Os05g0155300 protein (Os05g0155300), Oryza sativa [B9FHF1]

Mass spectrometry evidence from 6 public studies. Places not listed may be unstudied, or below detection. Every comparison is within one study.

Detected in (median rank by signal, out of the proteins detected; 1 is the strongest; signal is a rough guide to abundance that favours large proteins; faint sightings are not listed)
* cultured cells: #1000 of 1900 (1 study)
* leaf: #2500 of 7800 (3 studies, 2300 to 6700)
* seed: #2600 of 6000 (1 study)
* seedling: #2500 of 4200 (1 study)
* shoot (Oryza sativa with Rhizoctonia solani): #2600 of 4300 (1 study)
* shoot: #2700 of 4300 (1 study)